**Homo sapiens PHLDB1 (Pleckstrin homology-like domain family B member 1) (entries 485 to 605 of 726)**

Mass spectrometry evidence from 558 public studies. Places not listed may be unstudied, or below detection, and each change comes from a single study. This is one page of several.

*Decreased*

  human NCI-H1944 lung adenocarcinoma cells; IFN-γ (48 h) vs no IFN-γ, both with PTP4A1 siRNA: 1.4× (n=3)
  human PaTu-8902 pancreatic cancer cells; 500 nM brequinar (7 days) vs DMSO: 2× (n=3)
  human PaTu-8902 pancreatic cancer cells; 5 uM brequinar (7 days) vs DMSO: 3.4× (n=3)
  human ReNcell neural stem cells differentiated into neurons; day 3 vs day 0 of neuronal induction, 3D culture: 1.6× (n=2)
  human ReNcell neural stem cells differentiated into neurons; day 8 vs day 0 of neuronal induction, 3D culture: 1.9× (n=2)
  human ReNcell neural stem cells differentiated into neurons; day 18 vs day 0 of neuronal induction, 3D culture: 2.2× (n=2)
  primary human retinal endothelial cells; miR-143 mimic vs scrambled control miRNA: 1.6× (n=4)
  in vitro differentiated human SGBS adipocytes; rosiglitazone vs DMSO (4 days): 1.5× (n=4)
  in vitro differentiated human SGBS adipocytes; 10 µM TBBPA vs DMSO (4 days): 1.5× (n=4)
  in vitro differentiated human SGBS adipocytes; 10 µM TBBPS vs DMSO (4 days): 1.8× (n=4)
  in vitro differentiated human SGBS adipocytes; rosiglitazone vs DMSO (8 days): 2× (n=3); this study has 4 more such comparisons
  full-thickness skin biopsies from leg wounds of healthy older adults; 7 days after wounding vs 1 day after wounding: 1.4× (n=14)
  human SK-N-BE2 neuroblastoma cells; VZV infection (48 h) vs uninfected: 1.6× (n=12)
  human SUM159 breast cancer cells; MZ1-resistant vs parental: 1.6× (n=4)
  PMA-differentiated human THP-1 macrophages; MVA infection (4 h) vs mock-infected (4 h): 1.3× (n=2)
  PMA-differentiated human THP-1 macrophages; MVA infection (12 h) vs mock-infected (12 h): 1.6× (n=2)
  PMA-differentiated human THP-1 macrophages; MVA infection with cytosine arabinoside (12 h) vs mock-infected (12 h): 1.6× (n=2)
  PMA-differentiated human THP-1 macrophages; heat-inactivated MVA (12 h) vs mock-infected (12 h): 1.5× (n=2)
  human U-2 OS osteosarcoma cells; CPSF6 knockdown vs non-silencing control, both at 37 °C: 1.5× (n=4)
  human UM-Chor1 chordoma cells expressing Cas9; TBXT-inhibiting DARPin D4 vs control DARPin E3_5, both with non-targeting sgRNA: 1.8× (n=3)
  human UM-Chor1 chordoma cells expressing Cas9; TBXT-inhibiting DARPin D4 vs control DARPin E3_5, both with IGFBP3 knockout: 1.6× (n=3)
  human WI-38 fibroblasts made senescent by etoposide treatment; RAD23B siRNA vs non-targeting control siRNA, in etoposide-induced senescent cells: 1.4× (n=4)

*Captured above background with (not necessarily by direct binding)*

  immunoprecipitates from human HCT116 colon carcinoma cells; anti-p62 immunoprecipitation vs IgG control, tetrasomy 5 cells with DMSO: quantified only in 5/4 p62 DMSO (n=4)
  streptavidin pull-downs of miniTurbo proximity labelling in human Flp-In T-REx 293 cells; LYN-miniTurbo pull-down vs GFP-miniTurbo, both DMSO: 6.4× (n=3)
  streptavidin pull-downs from human HEK293T cells; miniTurbo-CSNK1G1 (30 min biotin) vs miniTurbo-V5 alone (60 min biotin): quantified only in CK1γ1 bait (n=3)
  streptavidin pull-downs from human HEK293T cells; miniTurbo-CSNK1G3 (30 min biotin) vs miniTurbo-V5 alone (60 min biotin): quantified only in CK1γ3 bait (n=3)
  streptavidin pull-downs of APEX2-labelled proteins from human HEK293T cells expressing APEX2 fusion constructs; wild-type ZFP36L1-APEX2 pull-down vs GFP-APEX2 control: 2.1× (n=3)
  streptavidin pull-downs from human hTERT RPE-1 cells after biotin labelling; OPTN E50K-BirA* pull-down vs BirA* alone: 2.1× (n=2)
  centrosome-bait immunoprecipitates from iPSC-derived human neural stem cells (day 15); CDK5RAP2 pull-down vs no-antibody control, DMSO-treated: quantified only in CDK5RAP2 DMSO (n=4)
  centrosome-bait immunoprecipitates from iPSC-derived human neural stem cells (day 15); CDK5RAP2 pull-down vs no-antibody control, both nocodazole-treated: quantified only in CDK5RAP2 nocodazole (n=4)
  centrosome-bait immunoprecipitates from iPSC-derived human neurons (day 40); CDK5RAP2 pull-down vs no-antibody control: quantified only in CDK5RAP2 (n=4)
  streptavidin pull-downs of biotinylated proteins from human MRC-5/hTERT lung fibroblasts expressing TurboID fusions; TYK2-TurboID vs TurboID-GFP-NES, no IFN-α2: 2.6× (n=3)

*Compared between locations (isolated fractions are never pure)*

  Homo sapiens; primary adipocytes vs stromal vascular fraction: 7× higher (n=7)
  Homo sapiens; cancer-associated fibroblasts vs cancer cell lines: 3.6× higher (n=3)
  Homo sapiens; cultured fibroblasts vs cultured keratinocytes: 4.3× higher (n=5)
  Homo sapiens; fibroblasts vs iPSCs: 2× higher (n=3)
  Homo sapiens; foreskin fibroblasts vs H9 embryonic stem cells: 2.1× higher (n=3)
  Homo sapiens; foreskin fibroblasts vs HS980 embryonic stem cells: 2.9× higher (n=3)
  Homo sapiens foreskin fibroblasts; nuclear vs cytoplasmic fraction, mock-infected: 2.8× lower (n=3)
  Homo sapiens; hepatic stellate cells vs hepatocytes: quantified only in Stellate cells (n=3)
  Homo sapiens; HepG2 cells vs PH5CH hepatocytes: 2.9× lower (n=3)
  Homo sapiens; HLE cells vs PH5CH hepatocytes: 1.6× higher (n=3)
  Homo sapiens; HT-29 cells vs iPSCs: 1.3× higher (n=3)
  Homo sapiens; HUVECs vs iPSCs: 5.6× higher (n=3)
  Homo sapiens; KURAMOCHI vs OVSAHO cells: 1.8× higher (n=6)
  Homo sapiens; KURAMOCHI vs CAOV3 cells: 2.8× higher (n=6)
  human neural stem cells; nucleus vs cytosol: 1.7× lower (n=4)
  Homo sapiens; stroma vs tumor epithelium: 3.6× higher (n=15)
  Homo sapiens; RKO cells vs iPSCs: 3.2× lower (n=3)
  Homo sapiens; skull vs vertebra: 2.4× lower (n=15)
  Homo sapiens trophectoderm stem cells; extracellular vesicles vs whole cell lysate: 1.7× higher (n=6)
  Homo sapiens; whole adipose tissue vs stromal vascular fraction: 7× higher (n=7)

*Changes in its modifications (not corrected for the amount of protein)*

  S1002 phosphorylation (Q86UU1): human 59M ovarian cancer cells; CT45 siRNA vs control siRNA, untreated: 2.6× higher (n=4)
  S1002 phosphorylation (Q86UU1): human cardiac myocytes (HCM) in culture; 10% serum (10 min) vs untreated: 140× lower (n=4)
  S1004 phosphorylation (Q86UU1): human 59M ovarian cancer cells; CT45 siRNA vs control siRNA, untreated: 2.6× higher (n=4)
  S1004 phosphorylation (Q86UU1): human cardiac myocytes (HCM) in culture; 10% serum (10 min) vs untreated: 4.4× lower (n=4)
  S1004 phosphorylation (Q86UU1): human ML-1 cells; 10% serum (10 min) vs untreated: 1.9× lower (n=4)
  S1017 phosphorylation (Q86UU1): human BT-474 cells; 10% serum (10 min) vs untreated: 3.9× lower (n=4)
  S1017 phosphorylation (Q86UU1): human cardiac myocytes (HCM) in culture; 10% serum (10 min) vs untreated: 3× lower (n=4)
  S1017 phosphorylation (Q86UU1): human DLD-1 cells; 10% serum (10 min) vs untreated: 2.9× lower (n=4)
  S1017 phosphorylation (Q86UU1): human HaCaT cells; 10% serum (10 min) vs untreated: 1.5× lower (n=4)
  S1017 phosphorylation (Q86UU1): human HepG2 cells; 10% serum (10 min) vs untreated: 1.7× lower (n=4)
  S1017 phosphorylation (Q86UU1): human ML-1 cells; 10% serum (10 min) vs untreated: 4× lower (n=4)
  S1017 phosphorylation (Q86UU1): human pluripotent stem cells differentiating into cerebral organoids; 4 days vs 0 min of differentiation: 1.4× lower (n=4)
  S1017 phosphorylation (Q86UU1): human SW-480 colorectal adenocarcinoma cells; LB-100 (4 µM, 12 h) vs untreated: 1.7× higher (n=4)
  S157 phosphorylation (Q86UU1): human ML-1 cells; 10% serum (10 min) vs untreated: 69× higher (n=4)
  S157 phosphorylation (Q86UU1): human WM239a melanoma cells stably expressing BRAF V600E; trametinib (1 µM, 2 h) vs DMSO: 2.6× lower (n=4)
  S188 phosphorylation (Q86UU1): human cardiac myocytes (HCM) in culture; 10% serum (10 min) vs untreated: 10× higher (n=4)
  S220 phosphorylation (Q86UU1): human RPE1 epithelial cells; DYRK1B-SFB overexpression (doxycycline, 36 h) vs DYRK1B control line: 2.6× lower (n=2)
  S220 and/or S223 phosphorylation (Q86UU1): human U251 glioblastoma cells; 10 µM ALGERNON (72 h) vs untreated: 1.9× higher (n=4)
  S223 phosphorylation (Q86UU1): human cardiac myocytes (HCM) in culture; 10% serum (10 min) vs untreated: 18× higher (n=4)
  S223 phosphorylation (Q86UU1): human DLD-1 cells; 10% serum (10 min) vs untreated: 5.2× higher (n=4)
  S223 phosphorylation (Q86UU1): human HaCaT cells; 10% serum (10 min) vs untreated: 19× higher (n=4)
  S291 phosphorylation (Q86UU1): human cardiac myocytes (HCM) in culture; 10% serum (10 min) vs untreated: 3.2× higher (n=4)
  S310 and/or S314 phosphorylation (Q86UU1): human WM239a melanoma cells stably expressing BRAF V600E; trametinib (1 µM, 2 h) vs DMSO: 24× lower (n=4)
  S310 and/or S314 phosphorylation (Q86UU1): human WM239a melanoma cells stably transfected with empty vector; 100 nM trametinib (2 h) vs DMSO: 23× lower (n=4)
  S314 phosphorylation (Q86UU1): human retinal pigment epithelial cells; USP7 inhibitor (2 h) vs untreated: 1.5× higher (n=3)
  S324 phosphorylation (Q86UU1): human NCI-H358 lung cancer cells; MRTX1257 (24 h) vs DMSO: 1.8× higher (n=4)
  S324 phosphorylation (Q86UU1): human HaCaT cells; 10% serum (10 min) vs untreated: 1.5× lower (n=4)
  S324 phosphorylation (Q86UU1): human MCF7 breast cancer cells; long-term estrogen-deprived (LTED) vs parental, both serum-starved and unstimulated: 3.6× lower (n=3)
  S324 phosphorylation (Q86UU1): human MCF7 breast cancer cells; tamoxifen-resistant (TAMR) vs parental, both serum-starved and unstimulated: 10× lower (n=3)
  S324 phosphorylation (Q86UU1): human PANC-1 pancreatic carcinoma cells; vvDD-IL2 vaccinia virus infection vs mock: 1.4× lower (n=4)
  S324 phosphorylation (Q86UU1): human retinal pigment epithelial cells; okadaic acid vs untreated: 1.3× lower (n=3)
  S324 phosphorylation (Q86UU1): human RPE1 epithelial cells; DYRK1B-SFB overexpression (doxycycline, 36 h) vs DYRK1B control line: 1.6× higher (n=2)
  S324 phosphorylation (Q86UU1): human pluripotent stem cells differentiating into cerebral organoids; 8 days vs 0 min of differentiation: 1.4× higher (n=4)
  S334 phosphorylation (Q86UU1): human retinal pigment epithelial cells; USP7 inhibitor (2 h) vs untreated: 1.5× higher (n=3)
  S334 phosphorylation (Q86UU1): human retinal pigment epithelial cells; USP7 inhibitor (4 h) vs untreated: 1.8× higher (n=2)
  S334 phosphorylation (Q86UU1): human retinal pigment epithelial cells; okadaic acid vs untreated: 1.7× higher (n=3)
  S334 phosphorylation (Q86UU1): human RPE-1 retinal pigment epithelial cells; kinase-dead DYRK1A(K188R)-SFB vs wild-type DYRK1A-SFB overexpression: 1.7× higher (n=4)
  S334 phosphorylation (Q86UU1): human pluripotent stem cells differentiating into cerebral organoids; 4 days vs 0 min of differentiation: 1.8× lower (n=4)
  S334 phosphorylation (Q86UU1): human pluripotent stem cells differentiating into cerebral organoids; 8 days vs 0 min of differentiation: 1.7× lower (n=4)
  S349 phosphorylation (Q86UU1): human NCI-H358 lung cancer cells; MRTX1257 (24 h) vs DMSO: 1.6× higher (n=4)
  S349 phosphorylation (Q86UU1): human pluripotent stem cells differentiating into cerebral organoids; 4 days vs 0 min of differentiation: 1.6× lower (n=4)
  S381 phosphorylation (Q86UU1): human HaCaT cells; 10% serum (10 min) vs untreated: 2.2× lower (n=4)
  S381 phosphorylation (Q86UU1): human ML-1 cells; 10% serum (10 min) vs untreated: 1.8× lower (n=4)
  S404 phosphorylation (Q86UU1): human NCI-H358 lung cancer cells; MRTX1257 (24 h) vs DMSO: 1.5× higher (n=4)
  S404 phosphorylation (Q86UU1): human NCI-H358 lung cancer cells; MRTX1257 (72 h) vs DMSO: 1.4× higher (n=4)
  S404 phosphorylation (Q86UU1): human retinal pigment epithelial cells; USP7 inhibitor (2 h) vs untreated: 1.6× higher (n=3)
  S404 phosphorylation (Q86UU1): human retinal pigment epithelial cells; USP7 inhibitor (4 h) vs untreated: 1.7× higher (n=2)
  S404 phosphorylation (Q86UU1): human RPE1 epithelial cells; DYRK1B-SFB overexpression (doxycycline, 36 h) vs DYRK1B control line: 1.5× higher (n=2)
  S404 phosphorylation (Q86UU1): differentiated human SGBS adipocytes at day 12; 2 µM rosiglitazone vs solvent control: 2.5× lower (n=4)
  S404 phosphorylation (Q86UU1): differentiated human SGBS adipocytes at day 12 vs human SGBS preadipocytes; differentiated adipocytes (solvent) vs preadipocytes: 10× higher (n=4)
  S404 phosphorylation (Q86UU1): human pluripotent stem cells differentiating into cerebral organoids; 8 days vs 0 min of differentiation: 1.3× higher (n=4)
  S412 phosphorylation (Q86UU1): differentiated human SGBS adipocytes at day 12; 2 µM rosiglitazone vs solvent control: 4.2× lower (n=4)
  S419 phosphorylation (Q86UU1): human coronary artery endothelial cells in culture; VEGFA (5 min) vs untreated: 2.3× lower (n=4)
  S419 phosphorylation (Q86UU1): human retinal pigment epithelial cells; USP7 inhibitor (2 h) vs untreated: 1.9× higher (n=3)
  S419 phosphorylation (Q86UU1): human retinal pigment epithelial cells; USP7 inhibitor (4 h) vs untreated: 2.7× higher (n=2)
  S419 phosphorylation (Q86UU1): human retinal pigment epithelial cells; okadaic acid vs untreated: 1.4× higher (n=3)
  S419 phosphorylation (Q86UU1): human pluripotent stem cells differentiating into cerebral organoids; 8 days vs 0 min of differentiation: 1.4× higher (n=4)
  S430 phosphorylation (Q86UU1): human cardiac myocytes (HCM) in culture; 10% serum (10 min) vs untreated: 2.4× higher (n=4)
  S430 phosphorylation (Q86UU1): human coronary artery endothelial cells in culture; VEGFA (5 min) vs untreated: 9.2× higher (n=4)
  S430 phosphorylation (Q86UU1): human coronary artery endothelial cells in culture; VEGFA (15 min) vs untreated: 8.8× higher (n=4)
  S430 phosphorylation (Q86UU1): human coronary artery endothelial cells in culture; VEGFA (25 ng/ml, 15 min) vs untreated: 7.8× higher (n=4)
  S430 phosphorylation (Q86UU1): human DLD-1 cells; 10% serum (10 min) vs untreated: 2.1× higher (n=4)
  S430 phosphorylation (Q86UU1): human ML-1 cells; 10% serum (10 min) vs untreated: 4.7× higher (n=4)
  S430 phosphorylation (Q86UU1): human PANC-1 pancreatic carcinoma cells; vvDD-IL2 vaccinia virus infection vs mock: 1.5× higher (n=4)
  S430 phosphorylation (Q86UU1): human retinal pigment epithelial cells; USP7 inhibitor (2 h) vs untreated: 1.7× higher (n=3)
  S430 phosphorylation (Q86UU1): human retinal pigment epithelial cells; USP7 inhibitor (4 h) vs untreated: 1.8× higher (n=2)
  S430 phosphorylation (Q86UU1): human retinal pigment epithelial cells; okadaic acid vs untreated: 2.1× higher (n=3)
  S430 phosphorylation (Q86UU1): human RPE1 epithelial cells; DYRK1B-SFB overexpression (doxycycline, 36 h) vs DYRK1B control line: 1.4× higher (n=2)
  S430 phosphorylation (Q86UU1): differentiated human SGBS adipocytes at day 12 vs human SGBS preadipocytes; differentiated adipocytes (solvent) vs preadipocytes: 2.6× higher (n=4)